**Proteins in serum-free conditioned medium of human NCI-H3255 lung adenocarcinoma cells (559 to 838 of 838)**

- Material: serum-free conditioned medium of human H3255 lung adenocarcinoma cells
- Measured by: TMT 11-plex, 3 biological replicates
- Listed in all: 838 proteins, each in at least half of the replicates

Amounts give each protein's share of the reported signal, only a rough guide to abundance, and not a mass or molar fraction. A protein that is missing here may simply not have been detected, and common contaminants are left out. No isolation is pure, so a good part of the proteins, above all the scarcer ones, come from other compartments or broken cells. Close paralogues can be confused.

559. WFDC2, WAP four-disulfide core domain protein 2  0.03%, known location: secreted
560. TMSB10, Thymosin beta-10  0.03%, seen in 2 of 3, known location: cytoplasm and cytoskeleton
561. VPS35, Vacuolar protein sorting-associated protein 35  0.03%, known location: cytoplasm and membrane
562. HMGN1, Non-histone chromosomal protein HMG-14  0.029%, seen in 2 of 3, known location: nucleus and cytoplasm
563. AARS1, Alanine--tRNA ligase, cytoplasmic  0.029%, known location: cytoplasm and nucleus
564. SLC3A2, Amino acid transporter heavy chain SLC3A2  0.029%, known location: apical cell membrane and cell membrane
565. CD59, CD59 glycoprotein  0.029%, known location: cell membrane and secreted
566. LGALS1, Galectin-1  0.029%, known location: secreted and extracellular space
567. HMGA1, High mobility group protein HMG-I/HMG-Y  0.029%, known location: nucleus and chromosome
568. VAPB, Vesicle-associated membrane protein-associated protein B/C  0.029%, seen in 2 of 3, known location: endoplasmic reticulum
569. RDX, Radixin  0.029%, known location: cell membrane and cytoplasm
570. PAFAH1B1, Platelet-activating factor acetylhydrolase IB subunit beta  0.029%, known location: cytoplasm and cytoskeleton
571. SEPTIN7, Septin-7  0.029%, known location: cytoplasm and chromosome
572. CLTA, Clathrin light chain A  0.029%, seen in 2 of 3, known location: cytoplasmic vesicle membrane and membrane
573. TFG, Protein TFG  0.028%, known location: endoplasmic reticulum
574. RCN1, Reticulocalbin-1  0.028%, known location: endoplasmic reticulum
575. PSMA4, Proteasome subunit alpha type-4  0.028%, known location: cytoplasm and nucleus
576. WARS1, Tryptophan--tRNA ligase, cytoplasmic  0.028%, known location: cytoplasm
577. MAPRE1, Microtubule-associated protein RP/EB family member 1  0.028%, seen in 2 of 3, known location: cytoplasm and cytoskeleton
578. AP1B1, AP-1 complex subunit beta-1  0.028%, known location: Golgi and cytoplasmic vesicle
579. SERPINA3, Alpha-1-antichymotrypsin  0.028%, known location: secreted
580. TWSG1, Twisted gastrulation protein homolog 1  0.027%, known location: secreted
581. HLA-C, HLA class I histocompatibility antigen, C alpha chain  0.027%, known location: cell membrane and endoplasmic reticulum
582. PAICS, Bifunctional phosphoribosylaminoimidazole carboxylase/phosphoribosylaminoimidazole succinocarboxamide synthetase  0.027%
583. MYDGF, Myeloid-derived growth factor  0.027%, known location: secreted and endoplasmic reticulum
584. GNPDA1, Glucosamine-6-phosphate deaminase 1  0.027%, seen in 2 of 3, known location: cytoplasm
585. COL5A1, Collagen alpha-1(V) chain  0.027%, known location: secreted and extracellular space
586. DPP3, Dipeptidyl peptidase 3  0.026%, known location: cytoplasm and cytosol
587. GPX3, Glutathione peroxidase 3  0.026%, known location: secreted
588. ANGPTL4, Angiopoietin-related protein 4  0.026%, known location: secreted and extracellular space
589. PFDN6, Prefoldin subunit 6  0.026%
590. PLPBP, Pyridoxal phosphate homeostasis protein  0.026%, seen in 2 of 3
591. PACSIN2, Protein kinase C and casein kinase substrate in neurons protein 2  0.026%, seen in 2 of 3, known location: cytoplasm and cytoskeleton
592. RAB7A, Ras-related protein Rab-7a  0.026%, known location: cytoplasmic vesicle and phagosome membrane
593. FAT2, Protocadherin Fat 2  0.026%, seen in 2 of 3, known location: cell membrane and cell junction
594. TNFRSF12A, Tumor necrosis factor receptor superfamily member 12A  0.026%, known location: membrane
595. ADAM17, Disintegrin and metalloproteinase domain-containing protein 17  0.026%, seen in 2 of 3, known location: cell membrane
596. RPS21, Small ribosomal subunit protein eS21  0.025%, seen in 2 of 3, known location: cytoplasm and cytosol
597. MACROH2A1, Core histone macro-H2A.1  0.025%, known location: nucleus and chromosome
598. CANT1, Soluble calcium-activated nucleotidase 1  0.025%, known location: endoplasmic reticulum and Golgi
599. AKR1A1, Aldo-keto reductase family 1 member A1  0.025%, known location: cytoplasm and cytosol
600. CYRIB, CYFIP-related Rac1 interactor B  0.025%, seen in 2 of 3, known location: membrane and mitochondrion
601. PFN2, Profilin-2  0.025%, known location: cytoplasm and cytoskeleton
602. TPM3, Tropomyosin alpha-3 chain  0.025%, known location: cytoplasm and cytoskeleton
603. PPP1CA, Serine/threonine-protein phosphatase PP1-alpha catalytic subunit  0.025%, seen in 2 of 3, known location: cytoplasm and nucleus
604. NUDT21, Cleavage and polyadenylation specificity factor subunit 5  0.025%, seen in 2 of 3, known location: nucleus and cytoplasm
605. EPDR1, Mammalian ependymin-related protein 1  0.025%, known location: lysosome and secreted
606. ESD, S-formylglutathione hydrolase  0.025%, seen in 2 of 3, known location: cytoplasm and cytoplasmic vesicle
607. JPT1, Jupiter microtubule associated homolog 1  0.025%, seen in 2 of 3, known location: nucleus and cytoplasm
608. PRSS23, Serine protease 23  0.025%, known location: secreted
609. ACTA1, Actin, alpha skeletal muscle  0.024%, known location: cytoplasm and cytoskeleton
610. TFRC, Transferrin receptor protein 1  0.024%, known location: cell membrane and melanosome
611. ATOX1, Copper transport protein ATOX1  0.024%, seen in 2 of 3
612. PSMA7, Proteasome subunit alpha type-7  0.024%, seen in 2 of 3, known location: cytoplasm and nucleus
613. GNS, N-acetylglucosamine-6-sulfatase  0.024%, seen in 2 of 3, known location: lysosome
614. FKBP1A, Peptidyl-prolyl cis-trans isomerase FKBP1A  0.024%, known location: cytoplasm and cytosol
615. UBE2K, Ubiquitin-conjugating enzyme E2 K  0.024%, seen in 2 of 3, known location: cytoplasm
616. RAB11B, Ras-related protein Rab-11B  0.024%, seen in 2 of 3, known location: recycling endosome membrane and cytoplasmic vesicle
617. EIF2S3, Eukaryotic translation initiation factor 2 subunit 3  0.024%, known location: cytoplasm and cytosol
618. PSMA1, Proteasome subunit alpha type-1  0.024%, seen in 2 of 3, known location: cytoplasm and nucleus
619. GSR, Glutathione reductase, mitochondrial  0.024%, seen in 2 of 3, known location: mitochondrion and cytoplasm
620. RAC1, Ras-related C3 botulinum toxin substrate 1  0.024%, known location: cell membrane and melanosome
621. NRCAM, Neuronal cell adhesion molecule  0.024%, seen in 2 of 3, known location: cell membrane and cell projection
622. CTSL, Procathepsin L  0.023%, seen in 2 of 3, known location: lysosome and apical cell membrane
623. ITM2B, Integral membrane protein 2B  0.023%, known location: Golgi and cell membrane
624. UBE2D3, Ubiquitin-conjugating enzyme E2 D3  0.023%, known location: cell membrane and endosome membrane
625. PEPD, Xaa-Pro dipeptidase  0.023%, seen in 2 of 3
626. PRDX3, Thioredoxin-dependent peroxide reductase, mitochondrial  0.023%, known location: mitochondrion and cytoplasm
627. B3GAT3, Galactosylgalactosylxylosylprotein 3-beta-glucuronosyltransferase 3  0.023%, seen in 2 of 3, known location: Golgi
628. CDH13, Cadherin-13  0.023%, known location: cell membrane and cytoplasm
629. PDCD5, Programmed cell death protein 5  0.023%, seen in 2 of 3
630. FBLN5, Fibulin-5  0.023%, seen in 2 of 3, known location: secreted and extracellular space
631. PLTP, Phospholipid transfer protein  0.023%, seen in 2 of 3, known location: secreted and nucleus
632. YBX1, Y-box-binding protein 1  0.023%, known location: cytoplasm and nucleus
633. PSMA2, Proteasome subunit alpha type-2  0.023%, known location: cytoplasm and nucleus
634. ARHGDIA, Rho GDP-dissociation inhibitor 1  0.022%, known location: cytoplasm
635. TOR1B, Torsin-1B  0.022%, seen in 2 of 3, known location: endoplasmic reticulum and nucleus
636. SCUBE3, Signal peptide, CUB and EGF-like domain-containing protein 3  0.022%, seen in 2 of 3, known location: secreted and cell surface
637. PFDN2, Prefoldin subunit 2  0.022%, known location: nucleus and cytoplasm
638. COPB2, Coatomer subunit beta'  0.022%, seen in 2 of 3, known location: cytoplasm and cytosol
639. FUBP1, Far upstream element-binding protein 1  0.022%, known location: nucleus
640. CAPN1, Calpain-1 catalytic subunit  0.022%, seen in 2 of 3, known location: cytoplasm and cell membrane
641. GNPTG, N-acetylglucosamine-1-phosphotransferase subunit gamma  0.022%, known location: secreted and Golgi
642. FABP5, Fatty acid-binding protein 5  0.022%, known location: cytoplasm and nucleus
643. NEU1, Sialidase-1  0.022%, known location: lysosome and cell membrane
644. IL6ST, Interleukin-6 receptor subunit beta  0.022%, known location: cell membrane and secreted
645. SLC39A10, Zinc transporter ZIP10  0.022%, seen in 2 of 3, known location: cell membrane and apical cell membrane
646. PPT1, Palmitoyl-protein thioesterase 1  0.022%, known location: lysosome and secreted
647. DDR1, Epithelial discoidin domain-containing receptor 1  0.022%, seen in 2 of 3, known location: cell membrane and secreted
648. AFM, Afamin  0.022%, known location: secreted
649. SCPEP1, Retinoid-inducible serine carboxypeptidase  0.021%, seen in 2 of 3, known location: secreted
650. TPD52L2, Tumor protein D54  0.021%
651. PSMB3, Proteasome subunit beta type-3  0.021%, known location: cytoplasm and nucleus
652. TNPO1, Transportin-1  0.021%, known location: cytoplasm and nucleus
653. PLBD2, Putative phospholipase B-like 2  0.021%, known location: lysosome
654. OLFML3, Olfactomedin-like protein 3  0.021%, seen in 2 of 3, known location: secreted
655. COMP, Cartilage oligomeric matrix protein  0.021%, known location: secreted and extracellular space
656. PTGR1, Prostaglandin reductase 1  0.021%, seen in 2 of 3, known location: cytoplasm
657. IGF2, Insulin-like growth factor 2  0.021%, known location: secreted
658. RPS28, Small ribosomal subunit protein eS28  0.021%, known location: cytoplasm and cytosol
659. FSTL3, Follistatin-related protein 3  0.021%, known location: secreted and nucleus
660. API5, Apoptosis inhibitor 5  0.021%, known location: nucleus and cytoplasm
661. ACAT2, Acetyl-CoA acetyltransferase, cytosolic  0.021%, known location: cytoplasm and cytosol
662. NACA, Nascent polypeptide-associated complex subunit alpha, muscle-specific form  0.021%, seen in 2 of 3, known location: cytoplasm and nucleus
663. PSMB1, Proteasome subunit beta type-1  0.021%, seen in 2 of 3, known location: cytoplasm and nucleus
664. GBA1, Lysosomal acid glucosylceramidase  0.021%, known location: lysosome
665. LTBP1, Latent-transforming growth factor beta-binding protein 1  0.021%, known location: secreted and extracellular space
666. MTPN, Myotrophin  0.02%, known location: cytoplasm and nucleus
667. LRRC59, Leucine-rich repeat-containing protein 59  0.02%, known location: microsome membrane and endoplasmic reticulum
668. KIAA0319L, Dyslexia-associated protein KIAA0319-like protein  0.02%, known location: cytoplasmic granule membrane and Golgi
669. TMOD3, Tropomodulin-3  0.02%, known location: cytoplasm and cytoskeleton
670. SERPINB6, Serpin B6  0.02%, seen in 2 of 3, known location: cytoplasm
671. SH3BGRL3, SH3 domain-binding glutamic acid-rich-like protein 3  0.02%, known location: cytoplasm and cytosol
672. PDXK, Pyridoxal kinase  0.02%, seen in 2 of 3, known location: cytoplasm and cytosol
673. MAPK1, Mitogen-activated protein kinase 1  0.02%, seen in 2 of 3, known location: cytoplasm and cytoskeleton
674. DSC2, Desmocollin-2  0.02%, known location: cell membrane and cell junction
675. STRAP, Serine-threonine kinase receptor-associated protein  0.02%, known location: cytoplasm and nucleus
676. DMBT1, Scavenger receptor cysteine-rich domain-containing protein DMBT1  0.019%, known location: secreted
677. TMEM132A, Transmembrane protein 132A  0.019%, known location: Golgi and endoplasmic reticulum
678. FLRT2, Leucine-rich repeat transmembrane protein FLRT2  0.019%, seen in 2 of 3, known location: cell membrane and endoplasmic reticulum
679. CDC37, Hsp90 co-chaperone Cdc37  0.019%, known location: cytoplasm
680. GLB1, Beta-galactosidase  0.019%, seen in 2 of 3, known location: lysosome and cytoplasm
681. CRYZ, Quinone oxidoreductase  0.019%, known location: cytoplasm
682. MELTF, Melanotransferrin  0.019%, seen in 2 of 3, known location: cell membrane
683. LTBP3, Latent-transforming growth factor beta-binding protein 3  0.019%, known location: secreted and extracellular space
684. G3BP2, Ras GTPase-activating protein-binding protein 2  0.019%, known location: cytoplasm and stress granule
685. CCN2, CCN family member 2  0.019%, known location: secreted and extracellular space
686. NOLC1, Nucleolar and coiled-body phosphoprotein 1  0.018%, seen in 2 of 3, known location: nucleus and nucleolus
687. BTD, Biotinidase  0.018%, known location: secreted and extracellular space
688. HS3ST1, Heparan sulfate glucosamine 3-O-sulfotransferase 1  0.018%, seen in 2 of 3, known location: Golgi
689. B3GNT7, UDP-GlcNAc:betaGal beta-1,3-N-acetylglucosaminyltransferase 7  0.018%, known location: Golgi
690. S100A2, Protein S100-A2  0.018%
691. LIMA1, LIM domain and actin-binding protein 1  0.018%, known location: cytoplasm and cell junction
692. RNASE4, Ribonuclease 4  0.018%, known location: secreted
693. PVR, Poliovirus receptor  0.018%, known location: cell membrane and secreted
694. EFNB1, Ephrin-B1  0.018%, known location: cell membrane and membrane raft
695. CTNNA1, Catenin alpha-1  0.018%, known location: cytoplasm and cytoskeleton
696. CAPG, Macrophage-capping protein  0.018%, known location: nucleus and cytoplasm
697. IL1RAP, Interleukin-1 receptor accessory protein  0.018%, known location: cell membrane and secreted
698. CAST, Calpastatin  0.018%, seen in 2 of 3
699. ABHD14B, Putative protein-lysine deacylase ABHD14B  0.018%, known location: cytoplasm and nucleus
700. CTBS, Di-N-acetylchitobiase  0.018%, seen in 2 of 3, known location: lysosome
701. PPP1R14B, Protein phosphatase 1 regulatory subunit 14B  0.017%, seen in 2 of 3, known location: cytoplasm
702. SAFB, Scaffold attachment factor B1  0.017%, seen in 2 of 3, known location: nucleus
703. CEACAM6, Cell adhesion molecule CEACAM6  0.017%, seen in 2 of 3, known location: cell membrane and apical cell membrane
704. SUPT16H, FACT complex subunit SPT16  0.017%, seen in 2 of 3, known location: nucleus and chromosome
705. EIF3I, Eukaryotic translation initiation factor 3 subunit I  0.017%, seen in 2 of 3, known location: cytoplasm
706. TNC, Tenascin  0.017%, known location: secreted and extracellular space
707. INHBA, Inhibin beta A chain  0.017%, seen in 2 of 3, known location: secreted
708. RBM8A, RNA-binding protein 8A  0.017%, known location: nucleus and cytoplasm
709. AP2A1, AP-2 complex subunit alpha-1  0.017%, seen in 2 of 3, known location: cell membrane and membrane
710. LAMB2, Laminin subunit beta-2  0.016%, known location: secreted and extracellular space
711. GYG1, Glycogenin-1  0.016%, seen in 2 of 3, known location: cytoplasm and nucleus
712. PGRMC1, Membrane-associated progesterone receptor component 1  0.016%, seen in 2 of 3, known location: microsome membrane and smooth endoplasmic reticulum membrane
713. KARS1, Lysine--tRNA ligase  0.016%, seen in 2 of 3, known location: cytoplasm and cytosol
714. SFRP1, Secreted frizzled-related protein 1  0.016%, known location: secreted
715. ELOB, Elongin-B  0.016%, known location: nucleus
716. CGB3, Choriogonadotropin subunit beta 3  0.016%, known location: secreted
717. EIF2A, Eukaryotic translation initiation factor 2A  0.016%, seen in 2 of 3
718. CCL2, C-C motif chemokine 2  0.015%, known location: secreted
719. ITGA6, Integrin alpha-6  0.015%, known location: cell membrane
720. SEC23A, Protein transport protein Sec23A  0.015%, known location: cytoplasmic vesicle and copii-coated vesicle membrane
721. ACP1, Low molecular weight phosphotyrosine protein phosphatase  0.015%, seen in 2 of 3, known location: cytoplasm
722. DNAJC8, DnaJ homolog subfamily C member 8  0.015%, seen in 2 of 3, known location: nucleus
723. EIF3D, Eukaryotic translation initiation factor 3 subunit D  0.015%, seen in 2 of 3, known location: cytoplasm
724. CAPZB, F-actin-capping protein subunit beta  0.015%, seen in 2 of 3, known location: cytoplasm and cytoskeleton
725. RPE, Ribulose-phosphate 3-epimerase  0.015%
726. PSMD12, 26S proteasome non-ATPase regulatory subunit 12  0.014%, seen in 2 of 3
727. PSMB8, Proteasome subunit beta type-8  0.014%, seen in 2 of 3, known location: cytoplasm and nucleus
728. SSB, Lupus La protein  0.014%, known location: nucleus
729. TMPO, Lamina-associated polypeptide 2, isoform alpha  0.014%, seen in 2 of 3, known location: nucleus and chromosome
730. CMPK1, UMP-CMP kinase  0.014%, seen in 2 of 3, known location: nucleus and cytoplasm
731. PCSK1N, ProSAAS  0.014%, seen in 2 of 3, known location: secreted and Golgi
732. TRIM28, Transcription intermediary factor 1-beta  0.014%, seen in 2 of 3, known location: nucleus
733. RPL30, Large ribosomal subunit protein eL30  0.014%, seen in 2 of 3, known location: cytoplasm
734. AXL, Tyrosine-protein kinase receptor UFO  0.014%, known location: cell membrane
735. GALNT3, Polypeptide N-acetylgalactosaminyltransferase 3  0.013%, seen in 2 of 3, known location: Golgi
736. STC1, Stanniocalcin-1  0.013%, known location: secreted
737. CA11, Carbonic anhydrase-related protein 11  0.013%, seen in 2 of 3, known location: secreted
738. KTN1, Kinectin  0.013%, seen in 2 of 3, known location: endoplasmic reticulum
739. VLDLR, Very low-density lipoprotein receptor  0.013%, seen in 2 of 3, known location: cell membrane and membrane
740. XRCC6, X-ray repair cross-complementing protein 6  0.013%, seen in 2 of 3, known location: nucleus and chromosome
741. MAGOH, Protein mago nashi homolog  0.013%, seen in 2 of 3, known location: nucleus and cytoplasm
742. BLVRB, Flavin reductase (NADPH)  0.013%, seen in 2 of 3, known location: cytoplasm
743. NOMO2, BOS complex subunit NOMO2  0.013%, seen in 2 of 3, known location: endoplasmic reticulum
744. GALNS, N-acetylgalactosamine-6-sulfatase  0.013%, seen in 2 of 3, known location: lysosome
745. ELAVL1, ELAV-like protein 1  0.013%, known location: cytoplasm and nucleus
746. ANG, Angiogenin  0.013%, seen in 2 of 3, known location: secreted and nucleus
747. RTRAF, RNA transcription, translation and transport factor protein  0.013%, seen in 2 of 3, known location: nucleus and cytoplasm
748. SNRPA, U1 small nuclear ribonucleoprotein A  0.013%, seen in 2 of 3, known location: nucleus
749. GALM, Galactose mutarotase  0.012%, known location: cytoplasm
750. EIF1AX, Eukaryotic translation initiation factor 1A, X-chromosomal  0.012%, known location: cytoplasm
751. GALNT7, N-acetylgalactosaminyltransferase 7  0.012%, seen in 2 of 3, known location: Golgi
752. ACTR1A, Alpha-centractin  0.012%, seen in 2 of 3, known location: cytoplasm and cytoskeleton
753. ASNS, Asparagine synthetase [glutamine-hydrolyzing]  0.012%, seen in 2 of 3
754. JUP, Junction plakoglobin  0.012%, seen in 2 of 3, known location: cell junction and adherens junction
755. AIMP1, Aminoacyl tRNA synthase complex-interacting multifunctional protein 1  0.012%, known location: nucleus and cytoplasm
756. SND1, Staphylococcal nuclease domain-containing protein 1  0.012%, seen in 2 of 3, known location: cytoplasm and nucleus
757. TGOLN2, Trans-Golgi network integral membrane protein 2  0.012%, seen in 2 of 3, known location: cell membrane and Golgi
758. SORT1, Sortilin  0.012%, known location: Golgi and endosome membrane
759. SCG5, Neuroendocrine protein 7B2  0.012%, known location: secreted
760. KLK5, Kallikrein-5  0.012%, known location: secreted
761. KLK10, Kallikrein-10  0.012%, known location: secreted
762. CDC42, Cell division control protein 42 homolog  0.012%, seen in 2 of 3, known location: cell membrane and cytoplasm
763. PFKP, ATP-dependent 6-phosphofructokinase, platelet type  0.012%, known location: cytoplasm
764. GSPT1, Eukaryotic peptide chain release factor GTP-binding subunit ERF3A  0.012%, seen in 2 of 3
765. GLRX3, Glutaredoxin-3  0.012%, seen in 2 of 3, known location: cytoplasm and cytosol
766. BOLA2, BolA-like protein 2  0.011%, seen in 2 of 3, known location: cytoplasm and nucleus
767. NID1, Nidogen-1  0.011%, seen in 2 of 3, known location: secreted and extracellular space
768. CNBP, CCHC-type zinc finger nucleic acid binding protein  0.011%, known location: nucleus and cytoplasm
769. PRCP, Lysosomal Pro-X carboxypeptidase  0.011%, seen in 2 of 3, known location: lysosome
770. RPS27AP5, 40S ribosomal protein S27a  0.011%, seen in 2 of 3
771. VSTM2L, V-set and transmembrane domain-containing protein 2-like protein  0.011%
772. GLA, Alpha-galactosidase A  0.011%, seen in 2 of 3, known location: lysosome
773. ARPC1A, Actin-related protein 2/3 complex subunit 1A  0.011%, seen in 2 of 3, known location: cytoplasm and cytoskeleton
774. BCAP31, B-cell receptor-associated protein 31  0.01%, seen in 2 of 3, known location: endoplasmic reticulum
775. PI3, Elafin  0.01%, seen in 2 of 3, known location: secreted
776. MMP13, Collagenase 3  0.0098%, seen in 2 of 3, known location: secreted and extracellular space
777. MMP1, Interstitial collagenase  0.0098%, known location: secreted and extracellular space
778. RCC2, Protein RCC2  0.0098%, seen in 2 of 3, known location: nucleus and nucleolus
779. LAMA4, Laminin subunit alpha-4  0.0097%, known location: secreted and extracellular space
780. SUMO3, Small ubiquitin-related modifier 3  0.0096%, seen in 2 of 3, known location: cytoplasm and nucleus
781. CHID1, Chitinase domain-containing protein 1  0.0096%, seen in 2 of 3, known location: secreted and lysosome
782. DPYSL2, Dihydropyrimidinase-related protein 2  0.0095%, seen in 2 of 3, known location: cytoplasm and cytosol
783. EIF4G1, Eukaryotic translation initiation factor 4 gamma 1  0.0095%, known location: cytoplasm and nucleus
784. RARRES2, Retinoic acid receptor responder protein 2  0.0095%, seen in 2 of 3, known location: secreted
785. AREG, Amphiregulin  0.0093%, known location: membrane
786. CRIM1, Cysteine-rich motor neuron 1 protein  0.0092%, seen in 2 of 3, known location: secreted and cell membrane
787. NEDD8, Ubiquitin-like protein NEDD8  0.0092%, seen in 2 of 3, known location: nucleus
788. SSRP1, FACT complex subunit SSRP1  0.0091%, seen in 2 of 3, known location: nucleus and nucleolus
789. TKFC, Triokinase/FMN cyclase  0.0091%, seen in 2 of 3
790. PROCR, Endothelial protein C receptor  0.009%, seen in 2 of 3, known location: membrane
791. REXO2, Oligoribonuclease, mitochondrial  0.0089%, seen in 2 of 3, known location: mitochondrion and cytoplasm
792. RPS18, Small ribosomal subunit protein uS13  0.0088%, seen in 2 of 3, known location: cytoplasm
793. NBL1, Neuroblastoma suppressor of tumorigenicity 1  0.0088%, known location: secreted
794. MAT2B, Methionine adenosyltransferase 2 subunit beta  0.0084%, seen in 2 of 3
795. EPHB2, Ephrin type-B receptor 2  0.0084%, seen in 2 of 3, known location: cell membrane and cell projection
796. PCDH7, Protocadherin-7  0.0082%, seen in 2 of 3, known location: cell membrane
797. PYCARD, Apoptosis-associated speck-like protein containing a CARD  0.0081%, known location: cytoplasm and inflammasome
798. SIRPA, Tyrosine-protein phosphatase non-receptor type substrate 1  0.0081%, seen in 2 of 3, known location: membrane
799. CPB2, Carboxypeptidase B2  0.0081%, seen in 2 of 3, known location: secreted
800. DKK3, Dickkopf-related protein 3  0.0077%, seen in 2 of 3, known location: secreted
801. BCLAF1, Bcl-2-associated transcription factor 1  0.0077%, seen in 2 of 3, known location: cytoplasm and nucleus
802. AP1G1, AP-1 complex subunit gamma-1  0.0074%, seen in 2 of 3, known location: Golgi and cytoplasmic vesicle
803. ECM1, Extracellular matrix protein 1  0.0073%, seen in 2 of 3, known location: secreted and extracellular space
804. TUBA4A, Tubulin alpha-4A chain  0.0072%, seen in 2 of 3, known location: cytoplasm and cytoskeleton
805. BASP1, Brain acid soluble protein 1  0.007%, seen in 2 of 3, known location: cell membrane and cell projection
806. CTSS, Cathepsin S  0.007%, seen in 2 of 3, known location: lysosome and secreted
807. ARPC1B, Actin-related protein 2/3 complex subunit 1B  0.0067%, seen in 2 of 3, known location: cytoplasm and cytoskeleton
808. ZYX, Zyxin  0.0067%, seen in 2 of 3, known location: cytoplasm and cytoskeleton
809. TBCB, Tubulin-folding cofactor B  0.0065%, known location: cytoplasm and cytoskeleton
810. ADSS2, Adenylosuccinate synthetase isozyme 2  0.0065%, seen in 2 of 3, known location: cytoplasm and mitochondrion
811. JAG1, Protein jagged-1  0.0063%, known location: membrane and cell membrane
812. EPHB4, Ephrin type-B receptor 4  0.0063%, known location: cell membrane
813. TPM1, Tropomyosin alpha-1 chain  0.0063%, seen in 2 of 3, known location: cytoplasm and cytoskeleton
814. MARCKS, Myristoylated alanine-rich C-kinase substrate  0.0062%, seen in 2 of 3, known location: cell membrane and cytoplasm
815. VPS26A, Vacuolar protein sorting-associated protein 26A  0.0062%, seen in 2 of 3, known location: cytoplasm and endosome membrane
816. PRNP, Major prion protein  0.006%, seen in 2 of 3, known location: cell membrane and Golgi
817. JPT2, Jupiter microtubule associated homolog 2  0.0059%, known location: cytoplasm and nucleus
818. MIX23, Protein MIX23  0.0059%, seen in 2 of 3
819. SERPINF1, Pigment epithelium-derived factor  0.0058%, seen in 2 of 3, known location: secreted and melanosome
820. SPP1, Osteopontin  0.0057%, seen in 2 of 3, known location: secreted
821. CHRDL1, Chordin-like protein 1  0.0055%, seen in 2 of 3, known location: secreted
822. ALDH7A1, Alpha-aminoadipic semialdehyde dehydrogenase  0.0052%, seen in 2 of 3, known location: cytoplasm and cytosol
823. VWA1, von Willebrand factor A domain-containing protein 1  0.0051%, known location: secreted and extracellular space
824. OLFML2A, Olfactomedin-like protein 2A  0.005%, known location: secreted
825. SGCE, Epsilon-sarcoglycan  0.005%, known location: cell membrane and sarcolemma
826. MAMDC2, MAM domain-containing protein 2  0.0048%, seen in 2 of 3, known location: secreted and extracellular space
827. FHL1, Four and a half LIM domains protein 1  0.0047%, known location: cytoplasm and nucleus
828. SH3BGRL, Adapter SH3BGRL  0.0046%, seen in 2 of 3, known location: cytoplasm and cytosol
829. ENSA, Alpha-endosulfine  0.0046%, seen in 2 of 3, known location: cytoplasm
830. LMNB2, Lamin-B2  0.0041%, seen in 2 of 3, known location: nucleus
831. VWA2, von Willebrand factor A domain-containing protein 2  0.0041%, seen in 2 of 3, known location: secreted
832. SEPTIN11, Septin-11  0.004%, seen in 2 of 3, known location: cytoplasm and cytoskeleton
833. PTPRS, Receptor-type tyrosine-protein phosphatase S  0.0039%, seen in 2 of 3, known location: cell membrane and cell projection
834. SPINT2, Kunitz-type protease inhibitor 2  0.0038%, known location: cell membrane and cytoplasm
835. PDLIM7, PDZ and LIM domain protein 7  0.003%, seen in 2 of 3, known location: cytoplasm and cytoskeleton
836. CD14, Monocyte differentiation antigen CD14  0.0028%, seen in 2 of 3, known location: cell membrane and secreted
837. SAA1, Serum amyloid A-1 protein  0.0025%, seen in 2 of 3, known location: secreted
838. SORL1, Sortilin-related receptor  0.0015%, seen in 2 of 3, known location: Golgi and endosome membrane